**Protein PML (PML) in Homo sapiens (entries 1 to 285 of 1143)**

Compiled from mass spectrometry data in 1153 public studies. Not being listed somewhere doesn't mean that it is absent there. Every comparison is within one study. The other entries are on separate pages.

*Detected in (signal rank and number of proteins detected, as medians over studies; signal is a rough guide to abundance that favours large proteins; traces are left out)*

• small airway; #69 of 2600 (1 study)
• epithelium overlying fibroblastic foci; #69 of 2500 (1 study)
• pericytes (Homo sapiens with Severe acute respiratory syndrome coronavirus 2); #140 of 6500 (1 study)
• pericytes (Homo sapiens with Human immunodeficiency virus 1 with Severe acute respiratory syndrome coronavirus 2); #160 of 6500 (1 study)
• astrocytes (Homo sapiens with Human immunodeficiency virus 1 with Severe acute respiratory syndrome coronavirus 2); #170 of 5600 (1 study)
• astrocytes (Homo sapiens with Severe acute respiratory syndrome coronavirus 2); #180 of 5600 (1 study)
• CD34+ hematopoietic stem/progenitor cells; #210 of 7000 (1 study)
• honeycomb cyst airway; #150 of 3500 (1 study)
• pericytes; #250 of 6500 (1 study)
• nasal mucosa; #210 of 4000 (1 study)
• myospheres; #200 of 2500 (1 study)
• valve interstitial cells; #350 of 7600 (1 study)
• hepatic stellate cells; #330 of 6400 (1 study)
• proximal tubular epithelial cells; #330 of 6400 (1 study)
• HK-2 cells (Homo sapiens with Severe acute respiratory syndrome coronavirus 2); #280 of 4300 (1 study)
• tumor; #340 of 6200 (1 study)
• liver sinusoidal endothelial cells; #370 of 6800 (1 study)
• pancreatic tumor epithelium; #270 of 3200 (1 study)
• pancreatic tumor; #350 of 5100 (4 studies, 290 to 570)
• Merkel cell carcinoma xenograft tumor (Homo sapiens with Mus musculus); #510 of 11000 (1 study)
• kidney tubular epithelial cells; #480 of 9200 (1 study)
• peripheral blood AML blasts; #380 of 5500 (1 study)
• exocrine pancreas parenchyma; #250 of 2500 (1 study)
• low-grade serous ovarian carcinoma cell lines; #390 of 5500 (1 study)
• renal proximal tubular epithelial cells; #460 of 7500 (1 study)
• B cells; #280 of 2900 (3 studies, 250 to 870)
• renal proximal tubular epithelial cells (Homo sapiens with BK polyomavirus); #460 of 7500 (1 study)
• oral squamous cell carcinoma tissue; #230 of 1700 (1 study)
• RPMI-8226 cells; #390 of 4900 (3 studies, 370 to 1100)
• CHME3 cells; #340 of 3800 (1 study)
• N/TERT-1 keratinocytes; #470 of 6900 (1 study)
• skin tumor; #460 of 6500 (1 study)
• AML blasts; #440 of 5800 (2 studies, 420 to 460)
• lung microvascular endothelial cells; #400 of 4600 (1 study)
• dermis; #280 of 2300 (3 studies, 94 to 1300)
• pancreatic neuroendocrine neoplasm; #500 of 7000 (1 study)
• pancreatic stroma; #290 of 2000 (1 study)
• acute myeloid leukemia cells; #430 of 4300 (1 study)
• metastatic pancreatic ductal adenocarcinoma tumor; #550 of 7000 (1 study)
• dermal lymphatic endothelial cells; #470 of 4600 (1 study)
• BT-20 cells; #630 of 8100 (1 study)
• KBM-7 cells; #630 of 7500 (1 study)
• peripheral blood leukocytes; #470 of 4100 (1 study)
• mobilized peripheral blood CD34+ cells; #690 of 8300 (1 study)
• SU.86.86 cells; #680 of 7900 (1 study)
• A-498 cells; #560 of 5300 (2 studies, 500 to 620)
• bone marrow plasma cells; #550 of 4900 (2 studies, 460 to 630)
• T2 cells; #530 of 4700 (1 study)
• peripheral blood leukemia cells; #580 of 5600 (3 studies, 470 to 590)
• ovarian tumor; #670 of 7300 (3 studies, 290 to 780)
• RCC4 cells; #630 of 6300 (1 study)
• THP-1 cells (Homo sapiens with Mycobacterium marinum); #440 of 3100 (1 study)
• memory T cells; #600 of 5500 (1 study)
• melanoma; #700 of 7300 (3 studies, 600 to 3100)
• SK-N-SH cells (Homo sapiens with Severe acute respiratory syndrome coronavirus 2); #560 of 4600 (1 study)
• adipose tissue mast cells; #450 of 3000 (1 study)
• CD34+ bone marrow cells; #540 of 4100 (1 study)
• skin mast cells; #460 of 2900 (1 study)
• pleura; #630 of 5500 (1 study)
• head and neck squamous cell carcinoma tumor; #820 of 9200 (1 study)
• lymphoma cell lines; #820 of 9100 (1 study)
• cholangiocytes; #750 of 7500 (1 study)
• naive T cells; #640 of 5400 (1 study)
• metastatic tumor; #400 of 2100 (1 study)
• DKFZ-BT66 cells; #660 of 5700 (1 study)
• mesenchymal stem cells; #610 of 4800 (4 studies, 260 to 1700)
• ovarian carcinoma; #590 of 4400 (1 study)
• thyroid gland; #570 of 4100 (2 studies, 530 to 610)
• iPSC-derived astrocytes; #740 of 6800 (4 studies, 310 to 2800)
• bile duct; #470 of 2800 (2 studies, 450 to 490)
• brain microvascular endothelial cells; #640 of 4900 (5 studies, 510 to 810)
• hCMEC/D3 cells; #680 of 5500 (2 studies, 550 to 810)
• ALL-SIL cells; #530 of 3300 (1 study)
• meninges; #520 of 3100 (1 study)
• DKFZ-BT40 cells; #700 of 5600 (1 study)
• 1BR3-hTERT cells; #810 of 7400 (1 study)
• pancreatic tumor stroma; #420 of 1900 (1 study)
• epidermal keratinocytes; #520 of 2900 (3 studies, 480 to 770)
• lung tumor; #660 of 4700 (5 studies, 540 to 1000)
• KYSE-270 cells; #880 of 8300 (1 study)
• internal thoracic artery endothelial cells; #530 of 3000 (1 study)
• EA.hy926 cells; #860 of 7900 (2 studies, 770 to 960)
• umbilical cord blood; #460 of 2200 (1 study)
• CD4+ CAR-T cells; #700 of 5100 (1 study)
• CD4+CCR6+ T cells; #700 of 5000 (1 study)
• nasal epithelium ALI culture (Homo sapiens with Severe acute respiratory syndrome coronavirus 2); #650 of 4300 (1 study)
• ME-1 cells; #760 of 5800 (1 study)
• spleen; #570 of 3200 (1 study)
• A431 cells; #900 of 8000 (2 studies, 560 to 1200)
• leukemic stem/progenitor cells; #890 of 7800 (1 study)
• A549-ACE2 cells (Homo sapiens with Severe acute respiratory syndrome-related coronavirus); #760 of 5700 (1 study)
• SKOV3-IP1 cells; #800 of 6300 (1 study)
• neutrophils; #580 of 3200 (3 studies, 570 to 1300)
• oral squamous cell carcinoma; #690 of 4600 (1 study)
• BxPC-3 cells; #590 of 3300 (3 studies, 560 to 1300)
• iPSC-derived retinal pigment epithelium; #900 of 7600 (1 study)
• lymphoblastoid cells; #620 of 3600 (2 studies, 550 to 700)
• HPNE cells; #730 of 4900 (1 study)
• HBLAK cells; #520 of 2400 (1 study)
• chronic lymphocytic leukemia cells; #650 of 3800 (3 studies, 400 to 1100)
• limbal epithelial stem cells; #680 of 4100 (1 study)
• UT-7 cells; #820 of 5900 (1 study)
• thymus; #590 of 3100 (1 study)
• bone marrow stromal stem cells; #650 of 3700 (1 study)
• midbrain organoids; #850 of 6300 (1 study)
• BT40 cells; #730 of 4600 (1 study)
• gingival epithelial cells; #360 of 1100 (1 study)
• endothelial cells; #560 of 2700 (2 studies, 430 to 690)
• induced regulatory T cells; #640 of 3500 (1 study)
• endothelial colony forming cells; #990 of 8300 (1 study)
• osteoblasts; #920 of 7100 (1 study)
• SCC13 cells; #720 of 4400 (1 study)
• podocytes; #560 of 2700 (2 studies, 510 to 620)
• low-density neutrophils; #630 of 3200 (1 study)
• macrophages; #660 of 3600 (2 studies, 580 to 750)
• pancreatic ductal adenocarcinoma cells; #420 of 1400 (1 study)
• conventional CD4+ T cells; #620 of 3000 (1 study)
• blood outgrowth endothelial cells; #1000 of 8300 (1 study)
• CD4+ T cells; #820 of 5200 (4 studies, 730 to 930)
• placental villi; #650 of 3200 (1 study)
• CD8+ CAR-T cells; #910 of 6400 (1 study)
• PNT1A cells; #830 of 5300 (1 study)
• meibomian gland carcinoma cells; #700 of 3800 (1 study)
• VL-17A cells; #900 of 6100 (1 study)
• bone marrow mesenchymal stromal cells; #800 of 4800 (2 studies, 700 to 890)
• SiHa cells (Homo sapiens with Human papillomavirus type 16); #730 of 3900 (1 study)
• Panc 10.05 cells; #860 of 5500 (1 study)
• lung alveoli; #480 of 1700 (1 study)
• skull; #760 of 4200 (2 studies, 610 to 910)
• T-ALL cells; #810 of 4800 (2 studies, 500 to 1100)
• cardiac endothelial cells; #1100 of 8400 (1 study)
• OCI-Ly1 cells; #1000 of 7900 (1 study)
• JJN-3 cells; #1100 of 8400 (1 study)
• mature scar; #450 of 1400 (1 study)
• CD3+ T cells; #670 of 3100 (1 study)
• HFFF-TERT fibroblasts (Homo sapiens with Human betaherpesvirus 5); #1000 of 7000 (2 studies, 900 to 1100)
• RMG-1 cells; #600 of 2500 (1 study)
• cortex-derived Silk-Ovarioids; #290 of 580 (1 study)
• vertebra; #910 of 5700 (1 study)
• ARPE-19 cells; #980 of 6600 (2 studies, 730 to 1200)
• breast tumor; #690 of 3200 (9 studies, middle half 600 to 730)
• bronchial epithelial cells (Homo sapiens with Severe acute respiratory syndrome coronavirus 2); #890 of 5400 (1 study)
• liver endothelial cells; #1100 of 8400 (1 study)
• placental villi (Homo sapiens with Zika virus); #690 of 3200 (1 study)
• WI-38 cells; #610 of 2500 (1 study)
• fibroblasts (Homo sapiens with Human betaherpesvirus 5); #1000 of 6900 (1 study)
• synovial membrane; #1000 of 7000 (1 study)
• Tig120 fibroblasts; #720 of 3500 (1 study)
• DU145 cells; #970 of 6200 (2 studies, 400 to 1500)
• KG-1 cells; #950 of 6000 (1 study)
• luminal progenitor cells; #940 of 5800 (1 study)
• peripheral blood mononuclear cells; #950 of 5900 (5 studies, 450 to 1800)
• bronchial epithelial cells (Homo sapiens with Severe acute respiratory syndrome-related coronavirus); #910 of 5400 (1 study)
• tumor pericytes; #940 of 5600 (1 study)
• NCI-H929 cells; #1200 of 8500 (1 study)
• skin-derived mast cells; #810 of 4100 (1 study)
• bronchial epithelial cells; #760 of 3600 (2 studies, 610 to 920)
• GAMG cells; #1100 of 7000 (2 studies, 1000 to 1100)
• nasal epithelium ALI culture; #830 of 4300 (1 study)
• KG-1a cells; #980 of 6000 (1 study)
• MRC-5 cells; #980 of 5900 (1 study)
• lung endothelial cells; #1200 of 8500 (1 study)
• HFF-1 cells (Homo sapiens with Human betaherpesvirus 5); #910 of 5100 (1 study)
• SK-MEL-28 cells; #1100 of 7000 (2 studies, 970 to 1200)
• coronary artery smooth muscle cells; #770 of 3600 (2 studies, 710 to 840)
• naive B cells; #740 of 3300 (2 studies, 550 to 920)
• RPTEC/TERT1 cells; #740 of 3300 (2 studies, 620 to 870)
• regulatory T cells; #720 of 3100 (1 study)
• bone marrow mesenchymal stem cells; #960 of 5500 (2 studies, 750 to 1200)
• craniopharyngioma; #780 of 3600 (1 study)
• testicular peritubular cells; #660 of 2600 (2 studies, 580 to 740)
• fibroblasts (Homo sapiens with Murine respirovirus); #1100 of 7300 (1 study)
• SUM159PT cells; #980 of 5600 (5 studies, 550 to 2000)
• prostate; #890 of 4700 (2 studies, 840 to 940)
• K029A cells; #1100 of 6600 (1 study)
• TEX cells; #1100 of 6800 (1 study)
• CuFi-5 cells; #800 of 3700 (1 study)
• epidermis; #630 of 2300 (3 studies, 410 to 830)
• medulla-derived Silk-Ovarioids; #320 of 580 (1 study)
• EBC-1 cells; #930 of 5000 (2 studies, 450 to 1400)
• gastric tumor tissue; #510 of 1500 (1 study)
• glomerulus; #580 of 1900 (3 studies, 430 to 1100)
• kidney cortex; #800 of 3600 (2 studies, 540 to 1100)
• activated CD4+ T cells; #800 of 3400 (1 study)
• MOLT-4 cells; #1000 of 5600 (2 studies, 480 to 1600)
• bone marrow; #850 of 3800 (2 studies, 660 to 1000)
• patient-derived glioblastoma cells; #880 of 4100 (1 study)
• breast; #710 of 2600 (5 studies, 540 to 1200)
• HLE-B3 cells; #940 of 4600 (1 study)
• KMS-34 cells; #950 of 4700 (1 study)
• olfactory mucosa; #800 of 3300 (1 study)
• BJ-5ta cells; #1100 of 6400 (1 study)
• Burkitt lymphoma tumor; #970 of 4900 (1 study)
• MDA-MB-231-LM2 cells; #1000 of 5600 (1 study)
• Calu-3 cells; #1200 of 7400 (2 studies, 870 to 1500)
• cartilage chondrocytes; #780 of 3100 (1 study)
• lentoid bodies; #1300 of 8700 (1 study)
• vertebra bone marrow; #1000 of 5400 (1 study)
• lung; #780 of 3100 (11 studies, middle half 680 to 840)
• blood neutrophils; #830 of 3500 (10 studies, middle half 680 to 1100)
• SET-2 cells; #1100 of 5900 (1 study)
• kidney endothelial cells; #1300 of 8500 (1 study)
• fibroblastic foci; #640 of 2000 (2 studies, 400 to 880)
• SK-OV-3 cells; #890 of 3900 (5 studies, 310 to 1300)
• articular chondrocytes; #1200 of 7200 (1 study)
• BT-549 cells; #1100 of 5900 (4 studies, 620 to 1800)
• HFFF2 cells (Homo sapiens with Human betaherpesvirus 5); #1200 of 6800 (1 study)
• P12-ICHIKAWA cells; #830 of 3300 (1 study)
• Hs 578T cells; #1100 of 5600 (2 studies, 600 to 1600)
• SCC-25 cells; #820 of 3300 (1 study)
• colorectal adenoma; #1000 of 5200 (2 studies, 810 to 1300)
• colon submucosa/wall; #800 of 3000 (1 study)
• skin fibroblasts; #900 of 3800 (9 studies, middle half 760 to 1500)
• MRC-5 cells (Homo sapiens with Simian adenovirus Y25 with Severe acute respiratory syndrome coronavirus 2); #1100 of 5900 (1 study)
• liver spheroids; #1100 of 5900 (1 study)
• coronary artery endothelial cells; #930 of 3900 (4 studies, 610 to 1100)
• PEER cells; #860 of 3400 (1 study)
• embryoid bodies; #1300 of 7200 (1 study)
• SCaBER cells; #1100 of 5400 (1 study)
• skin; #870 of 3400 (10 studies, middle half 710 to 1200)
• ileal surface epithelium; #490 of 1100 (1 study)
• menstrual blood-derived mesenchymal stem cells; #540 of 1300 (1 study)
• HaCaT cells; #860 of 3200 (8 studies, middle half 650 to 1000)
• thoracic aorta; #1200 of 6800 (1 study)
• HFFF2 cells; #1200 of 6700 (1 study)
• dermal fibroblasts; #1100 of 5700 (9 studies, middle half 960 to 1400)
• urothelial cells; #1300 of 7500 (1 study)
• aortic endothelial cells; #1200 of 6100 (2 studies, 1100 to 1300)
• glomeruli; #610 of 1600 (3 studies, 540 to 920)
• SW1990 cells; #1300 of 7000 (1 study)
• cultured cancer cells; #1400 of 8300 (1 study)
• skull bone marrow; #1000 of 4300 (1 study)
• skin dermal-epidermal junction; #470 of 920 (1 study)
• AC16 cells (Homo sapiens with Severe acute respiratory syndrome coronavirus 2); #1000 of 4400 (1 study)
• seminal vesicle; #670 of 1800 (1 study)
• LM3 cells; #1100 of 5300 (1 study)
• iPSC-derived microglia; #1300 of 6500 (3 studies, 1300 to 1600)
• CCRF-CEM cells; #950 of 3600 (1 study)
• pelvis; #1200 of 5400 (1 study)
• kidney tubules; #1100 of 5000 (1 study)
• skeletal muscle myotubes; #930 of 3400 (2 studies, 750 to 1100)
• endometrium; #1000 of 4000 (1 study)
• pancreatic ductal adenocarcinoma xenograft (Homo sapiens with Mus musculus); #840 of 2800 (1 study)
• HEL92.1.7 cells; #1200 of 5800 (1 study)
• urothelial cells (Homo sapiens with BK polyomavirus); #1400 of 7500 (1 study)
• synovial fibroblasts; #1000 of 4100 (2 studies, 670 to 1400)
• organotypic epidermis; #1300 of 6700 (1 study)
• pancreatic cancer cell lines; #960 of 3500 (1 study)
• brain endothelial cells; #1500 of 8500 (1 study)
• KGN cells; #1000 of 4100 (3 studies, 800 to 1100)
• H4 cells; #1200 of 5100 (1 study)
• ACHN cells; #960 of 3400 (1 study)
• choroid plexus organoids; #1300 of 6300 (1 study)
• melanoma tumor; #850 of 2700 (1 study)
• tonsil; #980 of 3600 (2 studies, 760 to 1200)
• LS1034 cells; #1500 of 7900 (1 study)
• kidney tubulointerstitium; #1400 of 6800 (1 study)
• NB4 cells; #1200 of 4900 (2 studies, 740 to 1600)
• cancer-associated fibroblasts; #1400 of 6700 (2 studies, 720 to 2000)
• MOLT-16 cells; #960 of 3400 (1 study)
• TIG-3 cells; #1400 of 6700 (1 study)
• testis; #1300 of 5700 (1 study)
• MEG-01 cells; #1400 of 7300 (2 studies, 700 to 2200)
• amniotic fluid cells; #870 of 2700 (1 study)
• SF188 cells; #880 of 2800 (1 study)
• Caki-1 cells; #980 of 3400 (1 study)
• HSMM-C3 cells; #1100 of 4100 (1 study)
• MUTZ-3 cells; #1100 of 4200 (1 study)
• pelvis bone marrow; #1300 of 5500 (1 study)
• ileum; #1000 of 3500 (1 study)
• intracellular in epithelial cells (Pseudomonas aeruginosa with Homo sapiens); #1100 of 4200 (1 study)
• myotubes; #1000 of 3700 (2 studies, 690 to 1400)
• iPSC-derived endothelial cells; #1400 of 6700 (1 study)
• HMC3 cells; #1500 of 8100 (2 studies, 1100 to 2000)
• umbilical vein endothelial cells; #1300 of 5400 (5 studies, 800 to 1700)
• HSB-2 cells; #1000 of 3300 (1 study)
• SD-1 cells; #1300 of 5700 (1 study)
• JeKo-1 cells; #1300 of 5500 (1 study)
• LOUCY cells; #1000 of 3600 (1 study)
• C-28/I2 cells; #1100 of 3800 (1 study)
• HUVEC; #1400 of 6500 (5 studies, 730 to 2000)
• PLB-985 cells; #1300 of 5900 (1 study)
• monocyte-derived macrophages; #1300 of 5700 (7 studies, 560 to 2700)
• glioblastoma cells; #1400 of 6400 (5 studies, 600 to 1800)
• THP-1 cells (Homo sapiens with Semliki Forest virus); #1200 of 4900 (1 study)